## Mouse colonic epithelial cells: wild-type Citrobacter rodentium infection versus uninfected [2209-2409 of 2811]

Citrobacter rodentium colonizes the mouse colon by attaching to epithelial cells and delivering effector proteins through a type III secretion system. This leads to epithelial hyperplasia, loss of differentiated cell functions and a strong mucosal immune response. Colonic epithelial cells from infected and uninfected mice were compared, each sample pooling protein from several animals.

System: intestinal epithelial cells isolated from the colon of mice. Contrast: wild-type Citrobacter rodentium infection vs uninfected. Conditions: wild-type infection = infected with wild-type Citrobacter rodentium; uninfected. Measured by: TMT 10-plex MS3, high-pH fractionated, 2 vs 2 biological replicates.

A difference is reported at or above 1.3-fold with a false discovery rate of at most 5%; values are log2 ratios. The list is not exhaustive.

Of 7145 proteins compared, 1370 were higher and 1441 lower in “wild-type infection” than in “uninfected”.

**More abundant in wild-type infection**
Symbol	Log2 ratio	Same direction in	q
Dpy19l4	+0.4	2/2	0.003
Hes1	+0.4	2/2	0.007
Mideas	+0.4	2/2	0.003
Per2	+0.4	2/2	0.003
Cnp	+0.4	2/2	0.01
Bud23	+0.4	2/2	0.007
Elf1	+0.4	2/2	0.002
Arhgap32	+0.4	2/2	0.002
Ess2	+0.4	2/2	0.002
Ebag9	+0.4	2/2	0.007
Rps3a	+0.4	2/2	0.003
Ythdf3	+0.4	2/2	0.005
Gpatch1	+0.4	2/2	0.005
Xxylt1	+0.4	2/2	0.002
Ofd1	+0.4	2/2	0.005
Mrpl40	+0.4	2/2	0.02
Srpra	+0.4	2/2	0.003
Efcab14	+0.4	2/2	0.002
Mansc1	+0.4	2/2	0.006
Rps3	+0.4	2/2	0.004
Mrpl52	+0.4	2/2	0.03
Cdc123	+0.4	2/2	0.02
Lin54	+0.4	2/2	0.005
Pask	+0.4	2/2	0.006
Pex6	+0.4	2/2	0.003
Sidt1	+0.4	2/2	0.007
Terf2ip	+0.4	2/2	0.003
Foxp4	+0.4	2/2	0.003
Phc3	+0.4	2/2	0.008
Wfs1	+0.4	2/2	0.008
Marcks	+0.4	2/2	0.04
Gnpat	+0.4	2/2	0.002
Q80X32	+0.4	2/2	0.002
Plscr1	+0.4	2/2	0.003
Cox7a2l	+0.4	2/2	0.002
Srrm1	+0.4	2/2	0.03
Ighmbp2	+0.4	2/2	0.04
Shroom2	+0.4	2/2	0.002
Cdc40	+0.4	2/2	0.003
Cwc25	+0.4	2/2	0.002
Baz2b	+0.4	2/2	0.003
Ehmt2	+0.4	2/2	0.004
Galnt3	+0.4	2/2	0.007
Ankrd11	+0.4	2/2	0.002
Aaas	+0.4	2/2	0.003
Pum1	+0.4	2/2	0.008
Sec16a	+0.4	2/2	0.003
Tasor	+0.4	2/2	0.003
Slu7	+0.4	2/2	0.002
Slc37a1	+0.4	2/2	0.007
Cgn	+0.4	2/2	0.007
Usp33	+0.4	2/2	0.003
Dnajc1	+0.4	2/2	0.003
Slc4a7	+0.4	2/2	0.006
Rnf113a2	+0.4	2/2	0.01
Mrpl50	+0.4	2/2	0.03
Srsf7	+0.4	2/2	0.003
Q80WR5	+0.4	2/2	0.003
Drap1	+0.4	2/2	0.008
Prpf40a	+0.4	2/2	0.01
Herc2	+0.4	2/2	0.004
Zc3hav1	+0.4	2/2	0.003
Ankrd17	+0.4	2/2	0.003
Rpl34	+0.4	2/2	0.005
Cwc27	+0.4	2/2	0.002
Mcm6	+0.4	2/2	0.004
Nfyb	+0.4	2/2	0.004
Phf10	+0.4	2/2	0.01
Taf3	+0.4	2/2	0.01
Nap1l1	+0.4	2/2	0.003
Rex1bd	+0.4	2/2	0.003
Impdh1	+0.4	2/2	0.04
Dnajc24	+0.4	2/2	0.003
Plrg1	+0.4	2/2	0.002
Rpl13	+0.4	2/2	0.02
Arsb	+0.4	2/2	0.004
Akap13	+0.4	2/2	0.006
Pabpc4	+0.4	2/2	0.007
Rpl26	+0.4	2/2	0.003
Pbdc1	+0.4	2/2	0.007
Hipk1	+0.4	2/2	0.01
Cep85	+0.4	2/2	0.004
Rpap1	+0.4	2/2	0.01
Pola1	+0.4	2/2	0.01
Stambpl1	+0.4	2/2	0.01
Mia3	+0.4	2/2	0.007
Sfpq	+0.4	2/2	0.003
H1-4	+0.4	2/2	0.01
Banp	+0.4	2/2	0.006
Ccdc85c	+0.4	2/2	0.006
Srsf10	+0.4	2/2	0.002
Pcnp	+0.4	2/2	0.02
Eif3j2	+0.4	2/2	0.003
Dr1	+0.4	2/2	0.003
Tada3	+0.4	2/2	0.003
Nedd1	+0.4	2/2	0.004
Lgr4	+0.4	2/2	0.007
Taf8	+0.4	2/2	0.002
Rps18	+0.4	2/2	0.007
Hnf1a	+0.4	2/2	0.02

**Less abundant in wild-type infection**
Gene name	Log2 ratio	Same direction in	q
Slc25a51	-0.5	2/2	0.005
Vps33b	-0.5	2/2	0.001
Ptpn13	-0.5	2/2	0.004
Idh3g	-0.5	2/2	0.002
Mknk1	-0.5	2/2	0.002
Mtco2	-0.5	2/2	0.002
Acss1	-0.5	2/2	0.001
Suclg1	-0.5	2/2	0.005
Gc	-0.5	2/2	0.002
Mtatp8	-0.5	2/2	0.002
Xrcc6	-0.5	2/2	0.002
Atp5f1b	-0.5	2/2	0.002
Tmem256	-0.5	2/2	0.01
Tmx4	-0.5	2/2	0.002
Agpat1	-0.5	2/2	0.009
Syne3	-0.5	2/2	0.02
Mlycd	-0.5	2/2	0.003
Pgap4	-0.5	2/2	0.005
Casp9	-0.5	2/2	0.002
Mical1	-0.5	2/2	0.002
Snx18	-0.5	2/2	0.007
Ldha	-0.5	2/2	0.002
Cyp2w1	-0.5	2/2	0.04
Fh	-0.5	2/2	0.003
Gprc5a	-0.5	2/2	0.006
Pebp1	-0.5	2/2	0.002
Akap10	-0.5	2/2	0.01
Gba2	-0.5	2/2	0.003
Naga	-0.5	2/2	0.02
Arhgap18	-0.5	2/2	0.007
Dnpep	-0.5	2/2	0.002
Tmem43	-0.5	2/2	0.008
Ptpra	-0.5	2/2	0.002
Cfap418	-0.5	2/2	0.004
Ablim1	-0.5	2/2	0.004
Myh10	-0.5	2/2	0.004
Atp6v1a	-0.5	2/2	0.002
Ndufb5	-0.5	2/2	0.004
Ndufa9	-0.5	2/2	0.002
Trim62	-0.5	2/2	0.005
Tcn2	-0.5	2/2	0.009
Gna11	-0.5	2/2	0.002
Ptpn3	-0.5	2/2	0.003
Dennd5b	-0.5	2/2	0.008
Arhgdia	-0.5	2/2	0.003
Gnl1	-0.5	2/2	0.009
Pals2	-0.5	2/2	0.002
Cnksr3	-0.5	2/2	0.02
Rmnd1	-0.5	2/2	0.002
Ifi30	-0.5	2/2	0.02
Rragc	-0.5	2/2	0.002
Plekhf2	-0.5	2/2	0.003
Abraxas2	-0.5	2/2	0.002
Apoo	-0.5	2/2	0.002
Hmgcl	-0.5	2/2	0.002
Oxsm	-0.5	2/2	0.008
Arhgap35	-0.5	2/2	0.03
Ttc5	-0.5	2/2	0.004
Slc5a1	-0.5	2/2	0.002
Peli1	-0.5	2/2	0.002
Gys1	-0.5	2/2	0.002
Wdr44	-0.5	2/2	0.002
Hsd3b3	-0.5	2/2	0.003
Ipmk	-0.5	2/2	0.006
Actr2	-0.5	2/2	0.002
Dgat1	-0.5	2/2	0.002
Relch	-0.5	2/2	0.004
Mccc1	-0.5	2/2	0.003
Psmd5	-0.5	2/2	0.003
Rbl2	-0.5	2/2	0.004
Vdac1	-0.5	2/2	0.002
Rgs3	-0.5	2/2	0.002
D630039A03Rik	-0.5	2/2	0.03
Hspa4	-0.5	2/2	0.002
Anxa2	-0.5	2/2	0.003
Lrrn4	-0.5	2/2	0.01
Tbc1d9b	-0.5	2/2	0.002
Ppm1b	-0.5	2/2	0.002
Bcl2l14	-0.4	2/2	0.008
Arpc4	-0.4	2/2	0.003
Sh3tc1	-0.4	2/2	0.004
Trappc10	-0.4	2/2	0.002
Abcd4	-0.4	2/2	0.02
Acsf2	-0.4	2/2	0.002
Oxsr1	-0.4	2/2	0.003
Wasl	-0.4	2/2	0.003
Vim	-0.4	2/2	0.003
Arpc2	-0.4	2/2	0.003
Trappc3	-0.4	2/2	0.002
Cox7a2	-0.4	2/2	0.01
Mri1	-0.4	2/2	0.01
Coq7	-0.4	2/2	0.003
Fbxo4	-0.4	2/2	0.004
Tbc1d2	-0.4	2/2	0.002
Dlat	-0.4	2/2	0.003
Dync1h1	-0.4	2/2	0.002
Pmm2	-0.4	2/2	0.002
Heph	-0.4	2/2	0.003
Bsg	-0.4	2/2	0.006
Ltbp4	-0.4	2/2	0.003
Hmcn2	-0.4	2/2	0.005